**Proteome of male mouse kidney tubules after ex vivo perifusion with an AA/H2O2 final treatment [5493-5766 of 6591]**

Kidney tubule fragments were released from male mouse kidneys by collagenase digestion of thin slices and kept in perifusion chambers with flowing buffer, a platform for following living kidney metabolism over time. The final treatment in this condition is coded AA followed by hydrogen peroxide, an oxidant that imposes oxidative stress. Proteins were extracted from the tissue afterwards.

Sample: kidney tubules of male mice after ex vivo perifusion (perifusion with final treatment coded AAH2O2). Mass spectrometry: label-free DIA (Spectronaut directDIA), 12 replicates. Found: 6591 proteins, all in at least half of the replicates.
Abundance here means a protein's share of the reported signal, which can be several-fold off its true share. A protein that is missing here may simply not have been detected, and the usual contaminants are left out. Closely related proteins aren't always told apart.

Sowahb (Ankyrin repeat domain-containing protein SOWAHB) [Q8BZW2]: 3.3 ppm; Psen2 (Presenilin-2) [Q61144]: 3.3 ppm; Zcchc8 (Zinc finger CCHC domain-containing protein 8) [Q9CYA6]: 3.3 ppm; Pwp2 (Periodic tryptophan protein 2 homolog) [Q8BU03]: 3.3 ppm, found in 6 of 12; Dpf2 (Zinc finger protein ubi-d4) [Q61103]: 3.3 ppm, found in 11 of 12; Jpt1 (Jupiter microtubule associated homolog 1) [P97825]: 3.3 ppm, found in 11 of 12; Ints2 (Integrator complex subunit 2) [Q80UK8]: 3.3 ppm; Gbp6 (Guanylate-binding protein 6) [A0A0G2JDV3]: 3.3 ppm, found in 11 of 12; Rnf220 (E3 ubiquitin-protein ligase Rnf220) [Q6PDX6]: 3.3 ppm, found in 9 of 12; Gtf3c1 (General transcription factor 3C polypeptide 1) [Q8K284]: 3.3 ppm; Smg5 (Nonsense-mediated mRNA decay factor SMG5) [Q6ZPY2]: 3.3 ppm; Atad2b (ATPase family, AAA domain containing 2B) [E9Q166]: 3.3 ppm; Cuta (Protein CutA) [Q9CQ89]: 3.3 ppm, found in 11 of 12; Zfyve16 (Zinc finger FYVE domain-containing protein 16) [Q80U44]: 3.3 ppm.
Phf2 (Lysine-specific demethylase PHF2) [Q9WTU0]: 3.3 ppm, found in 11 of 12; Rrp1b (Ribosomal RNA processing protein 1 homolog B) [Q91YK2]: 3.3 ppm; Pi4k2b (Phosphatidylinositol 4-kinase type 2-beta) [Q8CBQ5]: 3.3 ppm, found in 10 of 12; Eif4e2 (Eukaryotic translation initiation factor 4E type 2) [Q8BMB3]: 3.3 ppm; Ttc13 (Tetratricopeptide repeat domain 13) [A0A1L1SSC7]: 3.3 ppm, found in 11 of 12; Tmem139 (Transmembrane protein 139) [E9PX92]: 3.3 ppm, found in 10 of 12; Rbl2 (Retinoblastoma-like protein 2) [Q64700]: 3.3 ppm; Mettl8 (tRNA N(3)-cytidine methyltransferase METTL8, mitochondrial) [A2AUU0]: 3.3 ppm, found in 11 of 12; Uri1 (Unconventional prefoldin RPB5 interactor) [Q3TLD5]: 3.3 ppm, found in 11 of 12; Mettl16 (RNA N(6)-adenosine-methyltransferase METTL16) [Q9CQG2]: 3.3 ppm, found in 11 of 12; Ppp1r10 (Serine/threonine-protein phosphatase 1 regulatory subunit 10) [Q80W00]: 3.3 ppm; Ep300 (Histone acetyltransferase p300) [B2RWS6]: 3.3 ppm; Sparc (SPARC) [P07214]: 3.3 ppm, found in 9 of 12; Eogt (EGF domain-specific O-linked N-acetylglucosamine transferase) [Q8BYW9]: 3.3 ppm.
Polr3e (DNA-directed RNA polymerase III subunit RPC5) [Q9CZT4]: 3.3 ppm; Ntn1 (Netrin-1) [O09118]: 3.3 ppm, found in 11 of 12; Cgrrf1 (Cell growth regulator with RING finger domain protein 1) [Q8BMJ7]: 3.3 ppm; Arhgap42 (Rho GTPase-activating protein 42) [B2RQE8]: 3.3 ppm; Peak1 (Inactive tyrosine-protein kinase PEAK1) [Q69Z38]: 3.3 ppm; Arl6ip6 (ADP-ribosylation factor-like protein 6-interacting protein 6) [Q8BH07]: 3.3 ppm, found in 8 of 12; Utp14a (U3 small nucleolar RNA-associated protein 14 homolog A) [Q640M1]: 3.3 ppm; Adgrl2 (Adhesion G protein-coupled receptor L2) [Q8JZZ7]: 3.2 ppm; Borcs6 (BLOC-1-related complex subunit 6) [Q9D6W8]: 3.2 ppm; Itih1 (Inter-alpha-trypsin inhibitor heavy chain H1) [Q61702]: 3.2 ppm; Iws1 (Protein IWS1 homolog) [Q8C1D8]: 3.2 ppm; Rb1cc1 (RB1-inducible coiled-coil protein 1) [Q9ESK9]: 3.2 ppm; Bbs7 (BBSome complex member BBS7) [Q8K2G4]: 3.2 ppm; Msh2 (DNA mismatch repair protein Msh2) [P43247]: 3.2 ppm.
Snrpe (Small nuclear ribonucleoprotein E) [P62305]: 3.2 ppm, found in 9 of 12; Taok2 (Serine/threonine-protein kinase TAO2) [Q6ZQ29]: 3.2 ppm, found in 9 of 12; Anapc7 (Anaphase-promoting complex subunit 7) [Q9WVM3]: 3.2 ppm; Ift22 (Intraflagellar transport protein 22 homolog) [Q9DAI2]: 3.2 ppm, found in 6 of 12; Daglb (Diacylglycerol lipase-beta) [Q91WC9]: 3.2 ppm; Atg4b (Cysteine protease ATG4B) [Q8BGE6]: 3.2 ppm, found in 11 of 12; Stim1 (Stromal interaction molecule 1) [P70302]: 3.2 ppm; Ybx2 (Y-box-binding protein 2) [Q9Z2C8]: 3.2 ppm; Kat8 (Histone acetyltransferase KAT8) [Q9D1P2]: 3.2 ppm; Atxn3 (Ataxin-3) [Q9CVD2]: 3.2 ppm; Gpr89 (Golgi pH regulator) [Q8BS95]: 3.2 ppm, found in 11 of 12; Herpud2 (Homocysteine-responsive endoplasmic reticulum-resident ubiquitin-like domain member 2 protein) [Q9JJC9]: 3.2 ppm; Gtf3c3 (General transcription factor IIIC, polypeptide 3) [Q3TMP1]: 3.2 ppm, found in 11 of 12; Kcmf1 (E3 ubiquitin-protein ligase KCMF1) [Q80UY2]: 3.2 ppm.
Fmnl1 (Formin-like protein 1) [Q9JL26]: 3.2 ppm; Nphp3 (Nephrocystin-3) [Q7TNH6]: 3.2 ppm, found in 11 of 12; Jagn1 (Protein jagunal homolog 1) [Q5XKN4]: 3.2 ppm, found in 8 of 12; Ostc (Oligosaccharyltransferase complex subunit OSTC) [Q78XF5]: 3.2 ppm, found in 10 of 12; Kctd12b (Potassium channel tetramerisation domain containing 12b) [Q8C7J6]: 3.2 ppm, found in 11 of 12; 2310009B15Rik (RIKEN cDNA 2310009B15 gene) [A0A0A6YWI4]: 3.2 ppm, found in 8 of 12; Ubr5 (E3 ubiquitin-protein ligase UBR5) [Q80TP3]: 3.2 ppm; Vamp4 (Vesicle-associated membrane protein 4) [O70480]: 3.2 ppm, found in 9 of 12; Nipbl (Nipped-B-like protein) [Q6KCD5]: 3.2 ppm; Grip1 (Glutamate receptor-interacting protein 1) [Q925T6]: 3.2 ppm, found in 8 of 12; Alg9 (Alpha-1,2-mannosyltransferase ALG9) [Q8VDI9]: 3.2 ppm; Gnl3 (Guanine nucleotide-binding protein-like 3) [Q8CI11]: 3.2 ppm; Cacna2d1 (Voltage-dependent calcium channel subunit alpha-2/delta-1) [O08532]: 3.1 ppm, found in 10 of 12; Tars3 (Threonine--tRNA ligase 2, cytoplasmic) [Q8BLY2]: 3.1 ppm, found in 11 of 12.
Gpatch8 (G patch domain-containing protein 8) [A2A6A1]: 3.1 ppm; Ralgapa1 (Ral GTPase-activating protein subunit alpha-1) [Q6GYP7]: 3.1 ppm; Hmg20a (High mobility group protein 20A) [Q9DC33]: 3.1 ppm, found in 11 of 12; Filip1l (Filamin A-interacting protein 1-like) [Q6P6L0]: 3.1 ppm, found in 11 of 12; Cp (Ceruloplasmin) [Q61147]: 3.1 ppm; Spast (Spastin) [Q9QYY8]: 3.1 ppm, found in 10 of 12; Nectin1 (Nectin-1) [Q9JKF6]: 3.1 ppm; Rbbp6 (E3 ubiquitin-protein ligase RBBP6) [P97868]: 3.1 ppm; Aven (Cell death regulator Aven) [Q9D9K3]: 3.1 ppm, found in 7 of 12; Fto (Alpha-ketoglutarate-dependent dioxygenase FTO) [Q8BGW1]: 3.1 ppm; Naa12 (N-terminal amino-acid N(alpha)-acetyltransferase NatA) [Q9CQX6]: 3.1 ppm; Rpap3 (RNA polymerase II-associated protein 3) [Q9D706]: 3.1 ppm; Cbx3 (Chromobox protein homolog 3) [P23198]: 3.1 ppm; Ipo11 (Importin-11) [Q8K2V6]: 3.1 ppm.
Ubr1 (E3 ubiquitin-protein ligase UBR1) [O70481]: 3.1 ppm; Fads6 (Fatty acid desaturase 6) [Q80UG1]: 3.1 ppm; Foxk1 (Forkhead box protein K1) [P42128]: 3.1 ppm; Hip1 (Huntingtin-interacting protein 1) [Q8VD75]: 3.1 ppm, found in 10 of 12; Dnaaf10 (Dynein axonemal assembly factor 10) [Q8BGF3]: 3.1 ppm, found in 11 of 12; Pdzd2 (PDZ domain containing 2) [E9Q1M1]: 3.1 ppm; Parg (Poly(ADP-ribose) glycohydrolase) [O88622]: 3.1 ppm; Dmxl2 (DmX-like protein 2) [Q8BPN8]: 3.1 ppm; Rnf149 (E3 ubiquitin-protein ligase RNF149) [Q3U2C5]: 3.1 ppm, found in 10 of 12; Dnajc15 (DnaJ homolog subfamily C member 15) [Q78YY6]: 3.1 ppm, found in 8 of 12; Hdac11 (Histone deacetylase 11) [Q91WA3]: 3.1 ppm, found in 8 of 12; Ppp1r9a (Neurabin I) [Q7TN74]: 3.1 ppm; Eral1 (GTPase Era, mitochondrial) [Q9CZU4]: 3.1 ppm; Lig3 (DNA ligase 3) [P97386]: 3 ppm.
Rbm33 (RNA-binding protein 33) [Q9CXK9]: 3 ppm; Btbd9 (BTB/POZ domain-containing protein 9) [Q8C726]: 3 ppm, found in 11 of 12; Dnajc21 (DnaJ homolog subfamily C member 21) [E9Q8D0]: 3 ppm; Ift122 (Intraflagellar transport protein 122 homolog) [Q6NWV3]: 3 ppm; Arih1 (E3 ubiquitin-protein ligase ARIH1) [Q9Z1K5]: 3 ppm; Tdp2 (Tyrosyl-DNA phosphodiesterase 2) [Q9JJX7]: 3 ppm, found in 11 of 12; Tbc1d8b (TBC1 domain family member 8B) [A3KGB4]: 3 ppm; Gtf3c2 (General transcription factor 3C polypeptide 2) [Q8BL74]: 3 ppm; Col14a1 (Collagen alpha-1(XIV) chain) [Q80X19]: 3 ppm, found in 10 of 12; Q9CRC3 (UPF0235 protein C15orf40 homolog): 3 ppm; Mtmr10 (Myotubularin-related protein 10) [Q7TPM9]: 3 ppm; Usp25 (Ubiquitin carboxyl-terminal hydrolase 25) [P57080]: 3 ppm, found in 11 of 12; Tsen54 (tRNA-splicing endonuclease subunit Sen54) [Q8C2A2]: 3 ppm, found in 11 of 12; Nsrp1 (Nuclear speckle splicing regulatory protein 1) [Q5NCR9]: 3 ppm.
Lyar (Cell growth-regulating nucleolar protein) [Q08288]: 3 ppm; Urgcp (Up-regulator of cell proliferation) [Q5NCI0]: 3 ppm; Napepld (N-acyl-phosphatidylethanolamine-hydrolyzing phospholipase D) [Q8BH82]: 3 ppm, found in 8 of 12; Trio (Triple functional domain protein) [Q0KL02]: 3 ppm; Ascc2 (Activating signal cointegrator 1 complex subunit 2) [Q91WR3]: 3 ppm; Sun2 (SUN domain-containing protein 2) [Q8BJS4]: 3 ppm; Celsr2 (Cadherin EGF LAG seven-pass G-type receptor 2) [Q9R0M0]: 3 ppm; Azi2 (5-azacytidine-induced protein 2) [Q9QYP6]: 3 ppm; Arhgef11 (Rho guanine nucleotide exchange factor (GEF) 11) [Q68FM7]: 3 ppm; Pip5k1a (Phosphatidylinositol 4-phosphate 5-kinase type-1 alpha) [P70182]: 3 ppm; Gpat4 (Glycerol-3-phosphate acyltransferase 4) [Q8K2C8]: 3 ppm, found in 10 of 12; Ctif (CBP80/20-dependent translation initiation factor) [Q6PEE2]: 3 ppm; Rusc1 (AP-4 complex accessory subunit RUSC1) [Q8BG26]: 3 ppm; Riok3 (Serine/threonine-protein kinase RIO3) [Q9DBU3]: 3 ppm, found in 7 of 12.
Terf2 (Telomeric repeat-binding factor 2) [O35144]: 3 ppm; Speg (Striated muscle-specific serine/threonine-protein kinase) [Q62407]: 3 ppm, found in 6 of 12; Dpp8 (Dipeptidyl peptidase 8) [Q80YA7]: 3 ppm; Xpo4 (Exportin-4) [Q9ESJ0]: 3 ppm; Trrap (Transformation/transcription domain-associated protein) [Q80YV3]: 3 ppm; Dnah10 (Dynein, axonemal, heavy chain 10) [F7ABZ6]: 3 ppm, found in 9 of 12; Rnf135 (E3 ubiquitin-protein ligase RNF135) [Q9CWS1]: 3 ppm, found in 11 of 12; Pes1 (Pescadillo homolog) [Q9EQ61]: 3 ppm; Slc16a14 (Monocarboxylate transporter 14) [Q8K1C7]: 3 ppm, found in 10 of 12; Sh3bp5 (SH3 domain-binding protein 5) [Q9Z131]: 3 ppm, found in 8 of 12; Rhpn1 (Rhophilin-1) [Q61085]: 3 ppm; Slc4a1ap (Solute carrier family 4 (anion exchanger), member 1, adaptor protein) [E9PX68]: 2.9 ppm; Ccnyl1 (Cyclin-Y-like protein 1) [D3YUJ3]: 2.9 ppm, found in 6 of 12; Fbxo21 (F-box only protein 21) [Q8VDH1]: 2.9 ppm, found in 10 of 12.
Nde1 (Nuclear distribution protein nudE homolog 1) [Q9CZA6]: 2.9 ppm; Herc2 (E3 ubiquitin-protein ligase HERC2) [Q4U2R1]: 2.9 ppm; Gjb1 (Gap junction beta-1 protein) [P28230]: 2.9 ppm, found in 10 of 12; Mndal (Myeloid cell nuclear differentiation antigen-like protein) [D0QMC3]: 2.9 ppm, found in 11 of 12; Ranbp9 (Ran-binding protein 9) [P69566]: 2.9 ppm; Tecpr1 (Tectonin beta-propeller repeat-containing protein 1) [Q80VP0]: 2.9 ppm; Rabgef1 (Rab5 GDP/GTP exchange factor) [Q9JM13]: 2.9 ppm; Atg7 (Ubiquitin-like modifier-activating enzyme ATG7) [Q9D906]: 2.9 ppm; Rrp12 (RRP12-like protein) [Q6P5B0]: 2.9 ppm; Dmap1 (DNA methyltransferase 1-associated protein 1) [Q9JI44]: 2.9 ppm, found in 7 of 12; Tox4 (TOX high mobility group box family member 4) [Q8BU11]: 2.9 ppm; Nudt16 (U8 snoRNA-decapping enzyme) [Q6P3D0]: 2.9 ppm; Map3k2 (Mitogen-activated protein kinase kinase kinase 2) [Q61083]: 2.9 ppm; Atxn1 (Ataxin-1) [P54254]: 2.9 ppm.
Pum3 (Pumilio homolog 3) [Q8BKS9]: 2.9 ppm, found in 11 of 12; Cfap36 (Cilia- and flagella-associated protein 36) [Q8C6E0]: 2.9 ppm; Fam76b (Protein FAM76B) [Q80XP8]: 2.9 ppm; Wdr55 (WD repeat-containing protein 55) [Q9CX97]: 2.9 ppm, found in 11 of 12; Bicc1 (Protein bicaudal C homolog 1) [Q99MQ1]: 2.9 ppm; Ttyh3 (Protein tweety homolog 3) [Q6P5F7]: 2.9 ppm; Dvl1 (Segment polarity protein dishevelled homolog DVL-1) [P51141]: 2.9 ppm; Armt1 (Damage-control phosphatase ARMT1) [A6H630]: 2.9 ppm, found in 9 of 12; Ddhd1 (Phospholipase DDHD1) [Q80YA3]: 2.9 ppm, found in 9 of 12; Nsd3 (Histone-lysine N-methyltransferase NSD3) [Q6P2L6]: 2.9 ppm; Rhpn2 (Rhophilin-2) [Q8BWR8]: 2.9 ppm; Casp9 (Caspase-9) [Q8C3Q9]: 2.9 ppm, found in 11 of 12; Ak6 (Adenylate kinase isoenzyme 6) [Q8VCP8]: 2.9 ppm, found in 11 of 12; Rock2 (Rho-associated protein kinase 2) [P70336]: 2.9 ppm.
Nus1 (Dehydrodolichyl diphosphate synthase complex subunit Nus1) [Q99LJ8]: 2.9 ppm; Dop1a (Protein DOP1A) [Q8BL99]: 2.9 ppm, found in 10 of 12; Zhx1 (Zinc fingers and homeoboxes protein 1) [P70121]: 2.8 ppm; Arhgap12 (Rho GTPase-activating protein 12) [Q8C0D4]: 2.8 ppm; Supt5h (Transcription elongation factor SPT5) [O55201]: 2.8 ppm; Ccdc134 (Coiled-coil domain-containing protein 134) [Q8C7V8]: 2.8 ppm; Usp48 (Ubiquitin carboxyl-terminal hydrolase 48) [Q3V0C5]: 2.8 ppm, found in 11 of 12; Abhd5 (1-acylglycerol-3-phosphate O-acyltransferase ABHD5) [Q9DBL9]: 2.8 ppm; Vav2 (Guanine nucleotide exchange factor VAV2) [Q60992]: 2.8 ppm; Map3k7 (Mitogen-activated protein kinase kinase kinase 7) [Q62073]: 2.8 ppm, found in 11 of 12; Slc20a2 (Sodium-dependent phosphate transporter 2) [Q80UP8]: 2.8 ppm; Q9CWU4 (UPF0690 protein C1orf52 homolog): 2.8 ppm, found in 9 of 12; Rnf31 (E3 ubiquitin-protein ligase RNF31) [Q924T7]: 2.8 ppm; Dcaf7 (DDB1- and CUL4-associated factor 7) [P61963]: 2.8 ppm, found in 10 of 12.
Zfyve21 (Zinc finger FYVE domain-containing protein 21) [Q8VCM3]: 2.8 ppm; Vps8 (Vacuolar protein sorting-associated protein 8 homolog) [Q0P5W1]: 2.8 ppm; B4gat1 (Beta-1,4-glucuronyltransferase 1) [Q8BWP8]: 2.8 ppm; Gys2 (Glycogen [starch] synthase, liver) [Q8VCB3]: 2.8 ppm; Wapl (Wings apart-like protein homolog) [Q65Z40]: 2.8 ppm; Atp5mc3/Atp5mc1 (ATP synthase F(0) complex subunit C3, mitochondrial) [P56384]: 2.8 ppm, found in 8 of 12; Pard3b (Partitioning defective 3 homolog B) [Q9CSB4]: 2.8 ppm; Btbd2 (BTB domain containing 2) [E9PY28]: 2.8 ppm, found in 11 of 12; Arsg (Arylsulfatase G) [Q3TYD4]: 2.8 ppm, found in 10 of 12; Grcc10 (Protein C10) [O35127]: 2.8 ppm, found in 9 of 12; Mettl3 (N(6)-adenosine-methyltransferase catalytic subunit METTL3) [Q8C3P7]: 2.8 ppm, found in 11 of 12; Prr15l (Proline-rich protein 15-like protein) [Q8JZM2]: 2.8 ppm; Jmjd6 (Bifunctional arginine demethylase and lysyl-hydroxylase JMJD6) [Q9ERI5]: 2.8 ppm; Wipi1 (WD repeat domain phosphoinositide-interacting protein 1) [Q8R3E3]: 2.8 ppm.
Vezf1 (Vascular endothelial zinc finger 1) [Q5SXC4]: 2.8 ppm; Hmgcr (3-hydroxy-3-methylglutaryl-coenzyme A reductase) [Q01237]: 2.8 ppm, found in 11 of 12; Actr8 (Actin-related protein 8) [Q8R2S9]: 2.8 ppm; Icmt (Protein-S-isoprenylcysteine O-methyltransferase) [Q9EQK7]: 2.8 ppm; Lama2 (Laminin subunit alpha-2) [Q60675]: 2.8 ppm; Shank2 (SH3 and multiple ankyrin repeat domains protein 2) [Q80Z38]: 2.8 ppm; Casp1 (Caspase-1) [P29452]: 2.8 ppm, found in 7 of 12; Slc39a11 (Zinc transporter ZIP11) [Q8BWY7]: 2.8 ppm; Map2k7 (Dual specificity mitogen-activated protein kinase kinase 7) [Q8CE90]: 2.8 ppm, found in 10 of 12; Usp6nl (USP6 N-terminal-like protein) [Q80XC3]: 2.8 ppm; Srfbp1 (Serum response factor-binding protein 1) [Q9CZ91]: 2.8 ppm, found in 11 of 12; Rnaset2a/Rnaset2b (Ribonuclease T2-A) [C0HKG5]: 2.7 ppm, found in 11 of 12; Mvb12b (Multivesicular body subunit 12B) [Q6KAU4]: 2.7 ppm; Ptgfrn (Prostaglandin F2 receptor negative regulator) [Q9WV91]: 2.7 ppm, found in 11 of 12.
Smarcd2 (SWI/SNF-related matrix-associated actin-dependent regulator of chromatin subfamily D member 2) [Q99JR8]: 2.7 ppm; Coil (Coilin) [Q5SU73]: 2.7 ppm; Leo1 (RNA polymerase-associated protein LEO1) [Q5XJE5]: 2.7 ppm; Ipo8 (Importin-8) [Q7TMY7]: 2.7 ppm, found in 9 of 12; Zfp512b (Zinc finger protein 512B) [Q6PHP4]: 2.7 ppm; Mre11 (Double-strand break repair protein MRE11) [Q61216]: 2.7 ppm; Zfyve19 (Abscission/NoCut checkpoint regulator) [Q9DAZ9]: 2.7 ppm; Insl3 (Insulin-like 3) [O09107]: 2.7 ppm; Bmpr2 (Bone morphogenetic protein receptor type-2) [O35607]: 2.7 ppm; Iqce (IQ domain-containing protein E) [Q6PCQ0]: 2.7 ppm; Fez2 (Fasciculation and elongation protein zeta-2) [Q6TYB5]: 2.7 ppm; Pacs2 (Phosphofurin acidic cluster sorting protein 2) [Q3V3Q7]: 2.7 ppm, found in 11 of 12; Nop9 (Nucleolar protein 9) [Q8BMC4]: 2.7 ppm; Pold2 (DNA polymerase delta subunit 2) [O35654]: 2.7 ppm, found in 11 of 12.
Rsrc1 (Serine/Arginine-related protein 53) [Q9DBU6]: 2.7 ppm, found in 10 of 12; Nmi (N-myc-interactor) [O35309]: 2.7 ppm; Bag4 (BAG family molecular chaperone regulator 4) [Q8CI61]: 2.7 ppm; Stk26 (Serine/threonine-protein kinase 26) [Q99JT2]: 2.7 ppm; Mphosph10 (U3 small nucleolar ribonucleoprotein protein MPP10) [Q810V0]: 2.7 ppm; Bicd1 (Protein bicaudal D homolog 1) [Q8BR07]: 2.7 ppm; Ifi204 (Interferon-activable protein 204) [P0DOV2]: 2.7 ppm; Cemip2 (Cell surface hyaluronidase) [Q5FWI3]: 2.7 ppm; Golim4 (Golgi integral membrane protein 4) [Q8BXA1]: 2.7 ppm; Plscr4 (Phospholipid scramblase 4) [P58196]: 2.7 ppm; Ring1 (E3 ubiquitin-protein ligase RING1) [O35730]: 2.7 ppm; Slc36a1 (Proton-coupled amino acid transporter 1) [Q8K4D3]: 2.7 ppm; Dusp11 (RNA/RNP complex-1-interacting phosphatase) [Q6NXK5]: 2.7 ppm; Efnb1 (Ephrin-B1) [P52795]: 2.7 ppm.
Ccdc50 (Coiled-coil domain-containing protein 50) [Q810U5]: 2.7 ppm, found in 9 of 12; Rnf169 (E3 ubiquitin-protein ligase RNF169) [E9Q7F2]: 2.7 ppm, found in 11 of 12; Dhx32 (Putative pre-mRNA-splicing factor ATP-dependent RNA helicase DHX32) [Q8BZS9]: 2.7 ppm; Keap1 (Kelch-like ECH-associated protein 1) [Q9Z2X8]: 2.7 ppm, found in 9 of 12; Ighv1-31 (Immunoglobulin heavy variable 1-31) [A0A075B5V1]: 2.7 ppm, found in 7 of 12; Dnmt1 (DNA (cytosine-5)-methyltransferase 1) [P13864]: 2.7 ppm; Brix1 (Ribosome biogenesis protein BRX1 homolog) [Q9DCA5]: 2.7 ppm; Ldb3 (LIM domain-binding protein 3) [Q9JKS4]: 2.7 ppm, found in 9 of 12; Adissp (Adipose-secreted signaling protein) [Q9D1K7]: 2.6 ppm; Sgsh (Heparan N-sulfatase) [Q9EQ08]: 2.6 ppm, found in 6 of 12; Smchd1 (Structural maintenance of chromosomes flexible hinge domain-containing protein 1) [Q6P5D8]: 2.6 ppm; Ythdf1 (YTH domain-containing family protein 1) [P59326]: 2.6 ppm; Shroom3 (Protein Shroom3) [Q9QXN0]: 2.6 ppm; Afap1l2 (Actin filament-associated protein 1-like 2) [Q5DTU0]: 2.6 ppm.
Ankrd40 (Ankyrin repeat domain-containing protein 40) [Q5SUE8]: 2.6 ppm, found in 11 of 12; Cog8 (Conserved oligomeric Golgi complex subunit 8) [Q9JJA2]: 2.6 ppm; Ap4m1 (AP-4 complex subunit mu-1) [Q9JKC7]: 2.6 ppm, found in 10 of 12; Map2k5 (Dual specificity mitogen-activated protein kinase kinase 5) [Q9WVS7]: 2.6 ppm; Gucy1a1 (Guanylate cyclase soluble subunit alpha-1) [Q9ERL9]: 2.6 ppm; Zyg11b (Protein zyg-11 homolog B) [Q3UFS0]: 2.6 ppm; Sipa1l2 (Signal-induced proliferation-associated 1-like protein 2) [Q80TE4]: 2.6 ppm; Ppp1r14b (Protein phosphatase 1 regulatory subunit 14B) [Q62084]: 2.6 ppm; Tmem51 (Transmembrane protein 51) [Q99LG1]: 2.6 ppm; Klhdc4 (Kelch domain-containing protein 4) [Q921I2]: 2.6 ppm; Ildr1 (Immunoglobulin-like domain-containing receptor 1) [Q8CBR1]: 2.6 ppm, found in 9 of 12; Rrp1 (Ribosomal RNA processing protein 1 homolog A) [P56183]: 2.6 ppm, found in 9 of 12; Fdft1 (Squalene synthase) [P53798]: 2.6 ppm, found in 10 of 12; Kri1 (Protein KRI1 homolog) [Q8VDQ9]: 2.6 ppm, found in 10 of 12.
Sec14l1 (SEC14-like protein 1) [A8Y5H7]: 2.6 ppm; Dicer1 (Endoribonuclease Dicer) [Q8R418]: 2.6 ppm; Dhx38 (RNA helicase) [Q80X98]: 2.6 ppm; Traf6 (TNF receptor-associated factor 6) [P70196]: 2.6 ppm; Sgms2 (Phosphatidylcholine:ceramide cholinephosphotransferase 2) [Q9D4B1]: 2.6 ppm; Tmub2 (Transmembrane and ubiquitin-like domain-containing protein 2) [Q3V209]: 2.6 ppm, found in 10 of 12; Srgap2 (SLIT-ROBO Rho GTPase-activating protein 2) [Q91Z67]: 2.6 ppm; Map4k3 (Mitogen-activated protein kinase kinase kinase kinase 3) [Q99JP0]: 2.6 ppm.